# Calmodulin (CALM), Gallus gallus [P62149]

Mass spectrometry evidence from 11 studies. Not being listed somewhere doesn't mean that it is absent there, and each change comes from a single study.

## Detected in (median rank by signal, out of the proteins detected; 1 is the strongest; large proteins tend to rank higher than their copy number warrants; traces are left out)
breast muscle  rank 120 of 1300 (1 study)
liver  rank 200 of 3300 (2 studies, 160 to 250)
skeletal muscle  rank 120 of 1000 (1 study)
midbrain  rank 480 of 5800 (1 study)
blood plasma  rank 190 of 660 (1 study)
DT40 cells  rank 740 of 5100 (2 studies, 110 to 1400)
DF-1 cells (Gallus gallus with Infectious bursal disease virus)  rank 560 of 2900 (1 study)
DF-1 cells  rank 620 of 2800 (1 study)
upper beak epithelium  rank 570 of 1500 (1 study)
egg tooth  rank 610 of 1400 (1 study)
bursa of Fabricius (Gallus gallus with Reticuloendotheliosis virus)  rank 1300 of 5600 (1 study)

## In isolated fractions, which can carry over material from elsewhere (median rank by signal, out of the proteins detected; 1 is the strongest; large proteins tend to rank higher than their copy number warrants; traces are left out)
pectoralis major muscle, sarcoplasmic reticulum  rank 120 of 1700 (1 study)
DT40 cells, chromatin  rank 810 of 4200 (1 study)

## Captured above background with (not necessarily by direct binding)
anti-GFP pull-down of PCM1-GFP vs IgG control pull-down, in pull-downs of centriolar satellites from sucrose gradient fractions of chicken DT40 cells expressing PCM1-GFP: 47-fold (n=5)
anti-GFP pull-down of PCM1-GFP vs IgG control pull-down, in CEP152 knockout cells, in pull-downs of centriolar satellites from sucrose gradient fractions of chicken CEP152 knockout DT40 cells expressing PCM1-GFP: quantified only in anti-GFP PCM1 (n=3)